Title: RAD53, Serine/threonine-protein kinase RAD53 in Saccharomyces cerevisiae [P22216]

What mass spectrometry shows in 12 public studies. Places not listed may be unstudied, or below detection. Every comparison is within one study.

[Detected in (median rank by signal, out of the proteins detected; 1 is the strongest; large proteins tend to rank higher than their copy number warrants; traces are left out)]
- cultured cells; no. 2100 of 3900 (9 studies, middle half 1800 to 2500)

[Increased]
- nitrogen limitation (C/N 30) vs carbon limitation [Saccharomyces cerevisiae chemostat cultures at dilution rate 0.2 per hour]: 2.1x (n=2)
- nitrogen limitation (C/N 50) vs carbon limitation [Saccharomyces cerevisiae chemostat cultures at dilution rate 0.2 per hour]: 2.9x (n=2)
- nitrogen limitation (C/N 115) vs carbon limitation [Saccharomyces cerevisiae chemostat cultures at dilution rate 0.2 per hour]: 3.1x (n=2)
- Zeocin vs untreated, in wild-type cells [chromatin fraction of alpha-factor G1-arrested Saccharomyces cerevisiae cells]: 1.4x (n=3)
- desiccated and rehydrated soluble fraction vs total lysate [clarified lysate of Saccharomyces cerevisiae BY4742 cells from log-phase culture]: 1.6x (n=3)

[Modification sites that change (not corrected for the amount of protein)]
- S350 phosphorylation (P22216): nitrogen starvation vs exponential growth, wild type [Saccharomyces cerevisiae wild-type cells grown in synthetic dextrose complete medium]: 3.8x lower (n=6)
- S424 phosphorylation (P22216): nitrogen starvation vs exponential growth, wild type [Saccharomyces cerevisiae wild-type cells grown in synthetic dextrose complete medium]: 1.8x higher (n=6)
- S748 phosphorylation (P22216): nitrogen starvation vs exponential growth, wild type [Saccharomyces cerevisiae wild-type cells grown in synthetic dextrose complete medium]: 3x lower (n=6)
- S750 phosphorylation (P22216): nitrogen starvation vs exponential growth, wild type [Saccharomyces cerevisiae wild-type cells grown in synthetic dextrose complete medium]: 1.9x lower (n=6)